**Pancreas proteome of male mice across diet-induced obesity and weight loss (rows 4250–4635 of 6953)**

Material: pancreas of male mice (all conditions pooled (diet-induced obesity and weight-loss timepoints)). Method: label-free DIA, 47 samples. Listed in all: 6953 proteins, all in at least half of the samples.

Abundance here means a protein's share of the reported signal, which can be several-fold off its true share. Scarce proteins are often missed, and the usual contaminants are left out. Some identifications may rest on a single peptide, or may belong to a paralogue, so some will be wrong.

Hgfac (Hepatocyte growth factor activator serine protease): 8.2 ppm, detected in 45 of 47; Mthfs (5-formyltetrahydrofolate cyclo-ligase): 8.2 ppm; Ifi205a (Interferon-activable protein 205-A): 8.2 ppm; Cma1 (Chymase): 8.2 ppm; Nol3 (Nucleolar protein 3): 8.2 ppm; Avl9 (Late secretory pathway protein AVL9 homolog): 8.2 ppm; Procr (Endothelial protein C receptor): 8.2 ppm; Rabgap1 (Rab GTPase-activating protein 1): 8.2 ppm; Pip5k1a (Phosphatidylinositol 4-phosphate 5-kinase type-1 alpha): 8.2 ppm; Zc3h18 (Zinc finger CCCH domain-containing protein 18): 8.2 ppm; Rnase4 (Ribonuclease 4): 8.2 ppm; Nip7 (60S ribosome subunit biogenesis protein NIP7 homolog): 8.2 ppm; Nrbf2 (Nuclear receptor-binding factor 2): 8.2 ppm; Dcaf7 (DDB1- and CUL4-associated factor 7): 8.2 ppm; Myd88 (Myeloid differentiation primary response protein MyD88): 8.1 ppm; Cdk6 (Cyclin-dependent kinase 6): 8.1 ppm; Utp14a (U3 small nucleolar RNA-associated protein 14 homolog A): 8.1 ppm; Snx27 (Sorting nexin-27): 8.1 ppm.
Tmem14c (Transmembrane protein 14C): 8.1 ppm; Pmaip1 (Phorbol-12-myristate-13-acetate-induced protein 1): 8.1 ppm, detected in 38 of 47; Mrps16 (Small ribosomal subunit protein bS16m): 8.1 ppm; Tfip11 (Tuftelin-interacting protein 11): 8.1 ppm; Nop53 (Ribosome biogenesis protein NOP53): 8.1 ppm; Stmn1 (Stathmin): 8.1 ppm; B3galnt2 (UDP-GalNAc:beta-1,3-N-acetylgalactosaminyltransferase 2): 8.1 ppm; Unc93b1 (Protein unc-93 homolog B1): 8.1 ppm, detected in 46 of 47; Insr (Insulin receptor): 8.1 ppm; Clcn3 (H(+)/Cl(-) exchange transporter 3): 8.1 ppm; Ppp2r2d (Serine/threonine-protein phosphatase 2A 55 kDa regulatory subunit B delta isoform): 8.1 ppm; Papss2 (Bifunctional 3'-phosphoadenosine 5'-phosphosulfate synthase 2): 8.1 ppm; P01843 (Ig lambda-1 chain C region): 8.1 ppm; Mcm2 (DNA replication licensing factor MCM2): 8.1 ppm; Cabp2 (Calcium-binding protein 2): 8.1 ppm; Lmod1 (Leiomodin-1): 8.1 ppm; Exosc5 (Exosome complex component RRP46): 8 ppm; Riox2 (Ribosomal oxygenase 2): 8 ppm.
Cd68 (Macrosialin): 8 ppm, detected in 35 of 47; Fgl2 (Fibroleukin): 8 ppm; Q9CQM1 (Type III endosome membrane protein TEMP): 8 ppm; S100g (Protein S100-G): 8 ppm; Trip4 (Activating signal cointegrator 1): 8 ppm; Dnajb1 (DnaJ homolog subfamily B member 1): 8 ppm; Trappc9 (Trafficking protein particle complex subunit 9): 8 ppm; Spryd7 (SPRY domain-containing protein 7): 8 ppm; Bud23 (18S rRNA (guanine-N(7))-methyltransferase): 8 ppm; Pus1 (Pseudouridylate synthase 1 homolog): 8 ppm; Ttpal (Alpha-tocopherol transfer protein-like): 8 ppm; Rnf121 (E3 ubiquitin ligase Rnf121): 8 ppm; Ryr3 (Ryanodine receptor 3): 8 ppm; Brox (BRO1 domain-containing protein BROX): 8 ppm; Wwox (WW domain-containing oxidoreductase): 8 ppm; Mib1 (E3 ubiquitin-protein ligase MIB1): 8 ppm; Pon1 (Serum paraoxonase/arylesterase 1): 8 ppm; Uox (Uricase): 8 ppm, detected in 34 of 47.
St6galnac2 (Alpha-N-acetylgalactosaminide alpha-2,6-sialyltransferase 2): 8 ppm; Eif2ak2 (Interferon-induced, double-stranded RNA-activated protein kinase): 8 ppm; Matn2 (Matrilin-2): 7.9 ppm, detected in 34 of 47; Clic6 (Chloride intracellular channel protein 6): 7.9 ppm; Inhca (Inhibitor of carbonic anhydrase): 7.9 ppm; Lrrfip2 (Leucine-rich repeat flightless-interacting protein 2): 7.9 ppm; Q5EBG8 (Uncharacterized protein C1orf50 homolog): 7.9 ppm; Bloc1s1 (Biogenesis of lysosome-related organelles complex 1 subunit 1): 7.9 ppm; Relch (RAB11-binding protein RELCH): 7.9 ppm; Trir (Telomerase RNA component interacting RNase): 7.9 ppm; Senp3 (Sentrin-specific protease 3): 7.9 ppm; Slc26a6 (Solute carrier family 26 member 6): 7.9 ppm; Nrbp2 (Nuclear receptor-binding protein 2): 7.9 ppm; Zc3h11a (Zinc finger CCCH domain-containing protein 11A): 7.9 ppm; Tfcp2 (Alpha-globin transcription factor CP2): 7.9 ppm; Wdr4 (tRNA (guanine-N(7)-)-methyltransferase non-catalytic subunit WDR4): 7.9 ppm; Abcb10 (ATP-binding cassette sub-family B member 10, mitochondrial): 7.9 ppm; Armt1 (Damage-control phosphatase ARMT1): 7.9 ppm.
Chat (Choline O-acetyltransferase): 7.9 ppm, detected in 27 of 47; Kras (GTPase KRas): 7.9 ppm; Chtop (Chromatin target of PRMT1 protein): 7.9 ppm; Commd10 (COMM domain-containing protein 10): 7.8 ppm; Ube2q1 (Ubiquitin-conjugating enzyme E2 Q1): 7.8 ppm; Osbpl10 (Oxysterol-binding protein-related protein 10): 7.8 ppm; Fhip1a (FHF complex subunit HOOK-interacting protein 1A): 7.8 ppm; Nmnat3 (Nicotinamide/nicotinic acid mononucleotide adenylyltransferase 3): 7.8 ppm; Carm1 (Histone-arginine methyltransferase CARM1): 7.8 ppm; Rbm22 (Pre-mRNA-splicing factor RBM22): 7.8 ppm; Camlg (Guided entry of tail-anchored proteins factor CAMLG): 7.8 ppm; Luc7l (Putative RNA-binding protein Luc7-like 1): 7.8 ppm; Exoc5 (Exocyst complex component 5): 7.8 ppm; Ugt2a3 (UDP-glucuronosyltransferase 2A3): 7.8 ppm; Tmed1 (Transmembrane emp24 domain-containing protein 1): 7.8 ppm; Snapin (SNARE-associated protein Snapin): 7.8 ppm; Trappc13 (Trafficking protein particle complex subunit 13): 7.8 ppm; Osbpl9 (Oxysterol-binding protein-related protein 9): 7.8 ppm.
Ccdc117 (Coiled-coil domain-containing protein 117): 7.8 ppm, detected in 45 of 47; Ilkap (Integrin-linked kinase-associated serine/threonine phosphatase 2C): 7.8 ppm; Itm2b (Integral membrane protein 2B): 7.8 ppm; Gpcpd1 (Glycerophosphocholine phosphodiesterase GPCPD1): 7.8 ppm, detected in 37 of 47; Trim58 (E3 ubiquitin-protein ligase TRIM58): 7.8 ppm, detected in 43 of 47; Utp11 (Probable U3 small nucleolar RNA-associated protein 11): 7.8 ppm; Rdh10 (Retinol dehydrogenase 10): 7.8 ppm; Kifbp (KIF-binding protein): 7.7 ppm; Map1s (Microtubule-associated protein 1S): 7.7 ppm; Paip2b (Polyadenylate-binding protein-interacting protein 2B): 7.7 ppm; Ugt1a7 (UDP-glucuronosyltransferase 1A7): 7.7 ppm; Mrpl44 (Large ribosomal subunit protein mL44): 7.7 ppm; Pdlim7 (PDZ and LIM domain protein 7): 7.7 ppm; Krt20 (Keratin, type I cytoskeletal 20): 7.7 ppm; Nkd1 (Protein naked cuticle homolog 1): 7.7 ppm, detected in 42 of 47; Trappc11 (Trafficking protein particle complex subunit 11): 7.7 ppm; Trmt5 (tRNA (guanine(37)-N(1))-methyltransferase): 7.7 ppm; Mrpl40 (Large ribosomal subunit protein mL40): 7.7 ppm.
C5 (Complement C5): 7.7 ppm; P10404 (MLV-related proviral Env polyprotein): 7.7 ppm; Dop1a (Protein DOP1A): 7.7 ppm; Cntnap1 (Contactin-associated protein 1): 7.7 ppm, detected in 31 of 47; Hcls1 (Hematopoietic lineage cell-specific protein): 7.7 ppm; Rbbp5 (Retinoblastoma-binding protein 5): 7.7 ppm; Pwp2 (Periodic tryptophan protein 2 homolog): 7.7 ppm; Xylt1 (Xylosyltransferase 1): 7.7 ppm; Stard5 (StAR-related lipid transfer protein 5): 7.7 ppm; Manbal (Protein MANBAL): 7.7 ppm; Ppil3 (Peptidyl-prolyl cis-trans isomerase-like 3): 7.6 ppm; Mindy3 (Ubiquitin carboxyl-terminal hydrolase MINDY-3): 7.6 ppm; Klc3 (Kinesin light chain 3): 7.6 ppm; Q91WD4 (UPF0415 protein C7orf25 homolog): 7.6 ppm; Vps18 (Vacuolar protein sorting-associated protein 18 homolog): 7.6 ppm; Bspry (B box and SPRY domain-containing protein): 7.6 ppm; Q9D937 (Uncharacterized protein C11orf98 homolog): 7.6 ppm; Taok3 (Serine/threonine-protein kinase TAO3): 7.6 ppm.
Cdkn2aip (CDKN2A-interacting protein): 7.6 ppm; Prom1 (Prominin-1): 7.6 ppm; Sbno1 (Protein strawberry notch homolog 1): 7.6 ppm; Wbp11 (WW domain-binding protein 11): 7.6 ppm; Hspa4l (Heat shock 70 kDa protein 4L): 7.6 ppm; Ddb2 (DNA damage-binding protein 2): 7.6 ppm, detected in 43 of 47; Slirp (SRA stem-loop-interacting RNA-binding protein, mitochondrial): 7.6 ppm; Cfi (Complement factor I): 7.6 ppm; Cyp4b1 (Cytochrome P450 4B1): 7.6 ppm; Nkapl/Nkap (NKAP-like protein): 7.6 ppm, detected in 43 of 47; Wdfy3 (WD repeat and FYVE domain-containing protein 3): 7.6 ppm, detected in 46 of 47; Hdgfl3 (Hepatoma-derived growth factor-related protein 3): 7.6 ppm; Rpl37 (Large ribosomal subunit protein eL37): 7.6 ppm; Srgap2 (SLIT-ROBO Rho GTPase-activating protein 2): 7.6 ppm; Raver1 (Ribonucleoprotein PTB-binding 1): 7.6 ppm; Ifi30 (Gamma-interferon-inducible lysosomal thiol reductase): 7.5 ppm; Pum2 (Pumilio homolog 2): 7.5 ppm; Cadps2 (Calcium-dependent secretion activator 2): 7.5 ppm.
Col3a1 (Collagen alpha-1(III) chain): 7.5 ppm; Nde1 (Nuclear distribution protein nudE homolog 1): 7.5 ppm; Adcy9 (Adenylate cyclase type 9): 7.5 ppm; Alg14 (UDP-N-acetylglucosamine transferase subunit ALG14): 7.5 ppm; Smndc1 (Survival of motor neuron-related-splicing factor 30): 7.5 ppm; Pcp4l1 (Purkinje cell protein 4-like protein 1): 7.5 ppm; Cdc40 (Pre-mRNA-processing factor 17): 7.5 ppm; Rbm7 (RNA-binding protein 7): 7.5 ppm; Sp3 (Transcription factor Sp3): 7.5 ppm, detected in 31 of 47; Ctrc (Chymotrypsin-C): 7.5 ppm; Ficd (Protein adenylyltransferase FICD): 7.5 ppm; Vps26c (Vacuolar protein sorting-associated protein 26C): 7.5 ppm; Fbxo3 (F-box only protein 3): 7.5 ppm; Tbl1x (F-box-like/WD repeat-containing protein TBL1X): 7.5 ppm; Sdc1 (Syndecan-1): 7.5 ppm; Mrps10 (Small ribosomal subunit protein uS10m): 7.5 ppm; Ces2c (Acylcarnitine hydrolase): 7.5 ppm; Dnttip2 (Deoxynucleotidyltransferase terminal-interacting protein 2): 7.5 ppm.
Hps3 (BLOC-2 complex member HPS3): 7.5 ppm; Cmtm8 (CKLF-like MARVEL transmembrane domain-containing protein 8): 7.5 ppm; Utp3 (Something about silencing protein 10): 7.5 ppm; Pik3c2a (Phosphatidylinositol 4-phosphate 3-kinase C2 domain-containing subunit alpha): 7.4 ppm; Cnot8 (CCR4-NOT transcription complex subunit 8): 7.4 ppm; Mrpl1 (Large ribosomal subunit protein uL1m): 7.4 ppm; Myh4 (Myosin-4): 7.4 ppm; Dtna (Dystrobrevin alpha): 7.4 ppm; Dhodh (Dihydroorotate dehydrogenase (quinone), mitochondrial): 7.4 ppm; Txndc15 (Thioredoxin domain-containing protein 15): 7.4 ppm; Sdf2 (Stromal cell-derived factor 2): 7.4 ppm; Get4 (Golgi to ER traffic protein 4 homolog): 7.4 ppm; Nol11 (Nucleolar protein 11): 7.4 ppm; Rbp7 (Retinoid-binding protein 7): 7.4 ppm; Phaf1 (Phagosome assembly factor 1): 7.4 ppm; Cnot6l (CCR4-NOT transcription complex subunit 6-like): 7.4 ppm; Plekhf1 (Pleckstrin homology domain-containing family F member 1): 7.4 ppm; Cmtm6 (CKLF-like MARVEL transmembrane domain-containing protein 6): 7.4 ppm.
Vipas39 (Spermatogenesis-defective protein 39 homolog): 7.4 ppm; Gata4 (Transcription factor GATA-4): 7.4 ppm; Qrsl1 (Glutamyl-tRNA(Gln) amidotransferase subunit A, mitochondrial): 7.4 ppm; Cpn2 (Carboxypeptidase N subunit 2): 7.4 ppm; Ints4 (Integrator complex subunit 4): 7.4 ppm; Naalad2 (N-acetylated-alpha-linked acidic dipeptidase 2): 7.4 ppm; Fntb (Protein farnesyltransferase subunit beta): 7.4 ppm; Ift20 (Intraflagellar transport protein 20 homolog): 7.4 ppm; Sh3glb2 (Endophilin-B2): 7.4 ppm; Palld (Palladin): 7.4 ppm; Prune1 (Exopolyphosphatase PRUNE1): 7.3 ppm; Ankmy2 (Ankyrin repeat and MYND domain-containing protein 2): 7.3 ppm; Hexb (Beta-hexosaminidase subunit beta): 7.3 ppm; Pdpk1 (3-phosphoinositide-dependent protein kinase 1): 7.3 ppm; Commd5 (COMM domain-containing protein 5): 7.3 ppm; Ghdc (GH3 domain-containing protein): 7.3 ppm; Mtmr9 (Myotubularin-related protein 9): 7.3 ppm; Fuca1 (Tissue alpha-L-fucosidase): 7.3 ppm.
Ttpa (Alpha-tocopherol transfer protein): 7.3 ppm; Washc3 (WASH complex subunit 3): 7.3 ppm; Dhtkd1 (2-oxoadipate dehydrogenase complex component E1): 7.3 ppm; Arrb2 (Beta-arrestin-2): 7.3 ppm; Lnpep (Leucyl-cystinyl aminopeptidase): 7.3 ppm; Bcl7c (B-cell CLL/lymphoma 7 protein family member C): 7.3 ppm, detected in 46 of 47; Ctcf (Transcriptional repressor CTCF): 7.3 ppm; Fbln1 (Fibulin-1): 7.3 ppm; C8a (Complement component C8 alpha chain): 7.3 ppm; Ap1s3 (AP-1 complex subunit sigma-3): 7.3 ppm, detected in 46 of 47; Mrpl23 (Large ribosomal subunit protein uL23m): 7.3 ppm; Srek1 (Splicing regulatory glutamine/lysine-rich protein 1): 7.3 ppm; Ccdc90b (Coiled-coil domain-containing protein 90B, mitochondrial): 7.3 ppm; Tctn3 (Tectonic-3): 7.3 ppm, detected in 36 of 47; Ctu1 (Cytoplasmic tRNA 2-thiolation protein 1): 7.3 ppm; Akr1c6 (Estradiol 17 beta-dehydrogenase 5): 7.3 ppm, detected in 37 of 47; Mapk14 (Mitogen-activated protein kinase 14): 7.3 ppm; Szrd1 (SUZ RNA-binding domain-containing): 7.2 ppm.
Cd151 (CD151 antigen): 7.2 ppm; Nvl (Nuclear valosin-containing protein-like): 7.2 ppm; Mark3 (MAP/microtubule affinity-regulating kinase 3): 7.2 ppm; Cdc16 (Cell division cycle protein 16 homolog): 7.2 ppm; Qrich1 (Transcriptional regulator QRICH1): 7.2 ppm; Mphosph8 (M-phase phosphoprotein 8): 7.2 ppm; Utp20 (Small subunit processome component 20 homolog): 7.2 ppm; Rpa3 (Replication protein A 14 kDa subunit): 7.2 ppm; Ciao3 (Cytosolic iron-sulfur assembly component 3): 7.2 ppm; Tmem223 (Transmembrane protein 223): 7.2 ppm, detected in 46 of 47; Gpn1 (GPN-loop GTPase 1): 7.2 ppm; Cwc15 (Spliceosome-associated protein CWC15 homolog): 7.2 ppm; Hikeshi (Protein Hikeshi): 7.2 ppm; Scamp2 (Secretory carrier-associated membrane protein 2): 7.2 ppm; Tsc1 (Hamartin): 7.2 ppm; Sarg (Specifically androgen-regulated gene protein): 7.2 ppm; Sptlc2 (Serine palmitoyltransferase 2): 7.2 ppm; Maged1 (Melanoma-associated antigen D1): 7.2 ppm.
Ddx56 (Probable ATP-dependent RNA helicase DDX56): 7.2 ppm; Vrk3 (Serine/threonine-protein kinase VRK3): 7.1 ppm; Tacc1 (Transforming acidic coiled-coil-containing protein 1): 7.1 ppm; P01680 (Ig kappa chain V-IV region S107B): 7.1 ppm, detected in 46 of 47; Mlst8 (Target of rapamycin complex subunit LST8): 7.1 ppm; Setd6 (N-lysine methyltransferase SETD6): 7.1 ppm; Slc2a1 (Solute carrier family 2, facilitated glucose transporter member 1): 7.1 ppm; Mrps26 (Small ribosomal subunit protein mS26): 7.1 ppm; Hexa (Beta-hexosaminidase subunit alpha): 7.1 ppm; Pxdn (Peroxidasin homolog): 7.1 ppm; Cd2bp2 (CD2 antigen cytoplasmic tail-binding protein 2): 7.1 ppm; Ppp2r5b (Serine/threonine-protein phosphatase 2A 56 kDa regulatory subunit beta isoform): 7.1 ppm; Rpa1 (Replication protein A 70 kDa DNA-binding subunit): 7.1 ppm; Myof (Myoferlin): 7.1 ppm; Arhgap18 (Rho GTPase-activating protein 18): 7.1 ppm; Limd2 (LIM domain-containing protein 2): 7.1 ppm; Larp7 (La-related protein 7): 7.1 ppm; Arhgef12 (Rho guanine nucleotide exchange factor 12): 7.1 ppm.
Uros (Uroporphyrinogen-III synthase): 7.1 ppm; Kdm1a (Lysine-specific histone demethylase 1A): 7.1 ppm; Agpat5 (1-acyl-sn-glycerol-3-phosphate acyltransferase epsilon): 7.1 ppm; Thoc1 (THO complex subunit 1): 7.1 ppm; Ctsh (Pro-cathepsin H): 7.1 ppm; Zc3hc1 (Zinc finger C3HC-type protein 1): 7.1 ppm; Kif3b (Kinesin-like protein KIF3B): 7.1 ppm; Pcid2 (PCI domain-containing protein 2): 7 ppm; Sppl2a (Signal peptide peptidase-like 2A): 7 ppm; Tapbpl (Tapasin-related protein): 7 ppm, detected in 39 of 47; St6galnac4 (Alpha-N-acetyl-neuraminyl-2,3-beta-galactosyl-1,3-N-acetyl-galactosaminide alpha-2,6-sialyltransferase): 7 ppm; Lsm1 (U6 snRNA-associated Sm-like protein LSm1): 7 ppm; Nubp2 (Cytosolic Fe-S cluster assembly factor NUBP2): 7 ppm; Thbd (Thrombomodulin): 7 ppm; Zc3h14 (Zinc finger CCCH domain-containing protein 14): 7 ppm; Irs2 (Insulin receptor substrate 2): 7 ppm; Cfap20 (Cilia- and flagella-associated protein 20): 7 ppm; Rap2c (Ras-related protein Rap-2c): 7 ppm.
Clcn7 (H(+)/Cl(-) exchange transporter 7): 7 ppm; Tap1 (Antigen peptide transporter 1): 7 ppm; Myo3b (Myosin-IIIb): 7 ppm; Triobp (TRIO and F-actin-binding protein): 7 ppm; Tmub2 (Transmembrane and ubiquitin-like domain-containing protein 2): 7 ppm; Supv3l1 (ATP-dependent RNA helicase SUPV3L1, mitochondrial): 7 ppm; Urm1 (Ubiquitin-related modifier 1): 7 ppm; Mrps14 (Small ribosomal subunit protein uS14m): 7 ppm; Pi4k2a (Phosphatidylinositol 4-kinase type 2-alpha): 6.9 ppm; Ecm1 (Extracellular matrix protein 1): 6.9 ppm, detected in 44 of 47; Atp11c (Phospholipid-transporting ATPase 11C): 6.9 ppm; Ap4b1 (AP-4 complex subunit beta-1): 6.9 ppm; Tigar (Fructose-2,6-bisphosphatase TIGAR): 6.9 ppm; Pak1ip1 (p21-activated protein kinase-interacting protein 1): 6.9 ppm; Cd101 (Immunoglobulin superfamily member 2): 6.9 ppm; Gadd45gip1 (Large ribosomal subunit protein mL64): 6.9 ppm; Aif1 (Allograft inflammatory factor 1): 6.9 ppm; Ube2j2 (Ubiquitin-conjugating enzyme E2 J2): 6.9 ppm.
Imp4 (U3 small nucleolar ribonucleoprotein protein IMP4): 6.9 ppm; S100a4 (Protein S100-A4): 6.9 ppm; Nenf (Neudesin): 6.9 ppm; Rabgef1 (Rab5 GDP/GTP exchange factor): 6.9 ppm; Slc7a6os (Probable RNA polymerase II nuclear localization protein SLC7A6OS): 6.9 ppm; Lemd3 (Inner nuclear membrane protein Man1): 6.9 ppm; Wdr7 (WD repeat-containing protein 7): 6.9 ppm; Spout1 (28S rRNA (uridine-N(3))-methyltransferase): 6.9 ppm; Magi1 (Membrane-associated guanylate kinase, WW and PDZ domain-containing protein 1): 6.9 ppm; Dolk (Dolichol kinase): 6.9 ppm; Cox7a2l (Cytochrome c oxidase subunit 7A2-like, mitochondrial): 6.9 ppm; Anxa13 (Annexin A13): 6.8 ppm; Cldn8 (Claudin-8): 6.8 ppm; Gtpbp8 (GTP-binding protein 8): 6.8 ppm; Slc39a14 (Metal cation symporter ZIP14): 6.8 ppm; Rhbdd1 (Rhomboid-related protein 4): 6.8 ppm, detected in 44 of 47; Nop9 (Nucleolar protein 9): 6.8 ppm; Coq8b (Atypical kinase COQ8B, mitochondrial): 6.8 ppm.
Mrpl54 (Large ribosomal subunit protein mL54): 6.8 ppm; Isg20 (Interferon-stimulated gene 20 kDa protein): 6.8 ppm; Wipf2 (WAS/WASL-interacting protein family member 2): 6.8 ppm; Wnk4 (Serine/threonine-protein kinase WNK4): 6.8 ppm; Nradd (Death domain-containing membrane protein NRADD): 6.8 ppm; Ripk1 (Receptor-interacting serine/threonine-protein kinase 1): 6.8 ppm; Jmjd6 (Bifunctional arginine demethylase and lysyl-hydroxylase JMJD6): 6.8 ppm; Bri3bp (BRI3-binding protein): 6.8 ppm; Fdx2 (Ferredoxin-2, mitochondrial): 6.8 ppm; Kif16b (Kinesin-like protein KIF16B): 6.8 ppm; Nckipsd (NCK-interacting protein with SH3 domain): 6.8 ppm, detected in 46 of 47; Nmi (N-myc-interactor): 6.8 ppm; Npc1 (NPC intracellular cholesterol transporter 1): 6.8 ppm; Atp6ap2 (Renin receptor): 6.8 ppm; Rfk (Riboflavin kinase): 6.8 ppm; Tuba1c (Tubulin alpha-1C chain): 6.8 ppm, detected in 44 of 47; Cmss1 (Protein CMSS1): 6.8 ppm; Gcnt1 (Beta-1,3-galactosyl-O-glycosyl-glycoprotein beta-1,6-N-acetylglucosaminyltransferase): 6.8 ppm.
Nfx1 (Transcriptional repressor NF-X1): 6.8 ppm; Nrf1 (Nuclear respiratory factor 1): 6.8 ppm, detected in 46 of 47; Sin3a (Paired amphipathic helix protein Sin3a): 6.7 ppm; Inpp5b (Type II inositol 1,4,5-trisphosphate 5-phosphatase): 6.7 ppm; Stxbp5 (Syntaxin-binding protein 5): 6.7 ppm; Pecam1 (Platelet endothelial cell adhesion molecule): 6.7 ppm; Edc3 (Enhancer of mRNA-decapping protein 3): 6.7 ppm; Ankzf1 (tRNA endonuclease ANKZF1): 6.7 ppm; Sort1 (Sortilin): 6.7 ppm; Bcl2 (Apoptosis regulator Bcl-2): 6.7 ppm; Hax1 (HCLS1-associated protein X-1): 6.7 ppm; Cdcp1 (CUB domain-containing protein 1): 6.7 ppm; Hspa12a (Heat shock 70 kDa protein 12A): 6.7 ppm; Ptpn21 (Tyrosine-protein phosphatase non-receptor type 21): 6.7 ppm, detected in 44 of 47; B4galnt1 (Beta-1,4 N-acetylgalactosaminyltransferase 1): 6.7 ppm; Itga5 (Integrin alpha-5): 6.7 ppm; Sqle (Squalene monooxygenase): 6.7 ppm; Naaa (N-acylethanolamine-hydrolyzing acid amidase): 6.7 ppm, detected in 45 of 47.
Frg1 (Protein FRG1): 6.7 ppm; Pdzd8 (PDZ domain-containing protein 8): 6.7 ppm; Rab23 (Ras-related protein Rab-23): 6.7 ppm; Snca (Alpha-synuclein): 6.7 ppm; Ttc27 (Tetratricopeptide repeat protein 27): 6.7 ppm; Ccdc80 (Coiled-coil domain-containing protein 80): 6.7 ppm, detected in 42 of 47; Mrps11 (Small ribosomal subunit protein uS11m): 6.6 ppm; Alg1 (Chitobiosyldiphosphodolichol beta-mannosyltransferase): 6.6 ppm; Thoc2 (THO complex subunit 2): 6.6 ppm; Ddx31 (ATP-dependent DNA helicase DDX31): 6.6 ppm; Slc35a3 (UDP-N-acetylglucosamine transporter): 6.6 ppm; Mvd (Diphosphomevalonate decarboxylase): 6.6 ppm; Slc35b4 (Nucleotide sugar transporter SLC35B4): 6.6 ppm; Rnf214 (RING finger protein 214): 6.6 ppm; Mff (Mitochondrial fission factor): 6.6 ppm; Mkrn2 (E3 ubiquitin-protein ligase makorin-2): 6.6 ppm; Gspt2 (Eukaryotic peptide chain release factor GTP-binding subunit ERF3B): 6.6 ppm; Lamc3 (Laminin subunit gamma-3): 6.6 ppm.
Tmem147 (BOS complex subunit TMEM147): 6.6 ppm; Brd3 (Bromodomain-containing protein 3): 6.6 ppm; Celf2 (CUGBP Elav-like family member 2): 6.6 ppm; Nkiras2 (NF-kappa-B inhibitor-interacting Ras-like protein 2): 6.6 ppm; Mpv17 (Mitochondrial inner membrane protein Mpv17): 6.6 ppm; Eef1akmt2 (EEF1A lysine methyltransferase 2): 6.6 ppm; Lpl (Lipoprotein lipase): 6.6 ppm; Bloc1s2 (Biogenesis of lysosome-related organelles complex 1 subunit 2): 6.6 ppm; Selenow (Selenoprotein W): 6.6 ppm; Arap1 (Arf-GAP with Rho-GAP domain, ANK repeat and PH domain-containing protein 1): 6.5 ppm; Fam83h (Protein FAM83H): 6.5 ppm; Mthfr (Methylenetetrahydrofolate reductase (NADPH)): 6.5 ppm; Aftph (Aftiphilin): 6.5 ppm; Atpaf1 (ATP synthase mitochondrial F1 complex assembly factor 1): 6.5 ppm; Fabp6 (Gastrotropin): 6.5 ppm, detected in 45 of 47; Ythdf2 (YTH domain-containing family protein 2): 6.5 ppm; Rrp7a (Ribosomal RNA-processing protein 7 homolog A): 6.5 ppm; Numb (Protein numb homolog): 6.5 ppm.
Cyb561d2 (Transmembrane reductase CYB561D2): 6.5 ppm; Zc3hav1 (Zinc finger CCCH-type antiviral protein 1): 6.5 ppm; Gsdmd (Gasdermin-D): 6.5 ppm; Ints1 (Integrator complex subunit 1): 6.5 ppm; Pisd (Phosphatidylserine decarboxylase proenzyme, mitochondrial): 6.5 ppm; Rpa2 (Replication protein A 32 kDa subunit): 6.5 ppm, detected in 46 of 47; Samd4b (Protein Smaug homolog 2): 6.5 ppm; Hlcs (Biotin--protein ligase): 6.5 ppm.